# 5577042 (DRBM domain-containing protein) in Aedes aegypti

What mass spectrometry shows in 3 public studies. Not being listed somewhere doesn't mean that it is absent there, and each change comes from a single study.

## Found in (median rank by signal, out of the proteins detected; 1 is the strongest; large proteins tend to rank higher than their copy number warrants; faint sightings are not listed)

Aag-2 cells — no. 140 of 1400 (1 study)
Aag-2 cells (Aedes aegypti with Chikungunya virus) — no. 140 of 1300 (1 study)
larva — no. 340 of 860 (1 study)
adult female — no. 280 of 450 (1 study)
testis (Aedes aegypti with Wolbachia pipientis) — no. 680 of 2400 (1 study)

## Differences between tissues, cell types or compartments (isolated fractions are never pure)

early embryo vs testis — Aedes aegypti — quantified only in testis (n=3)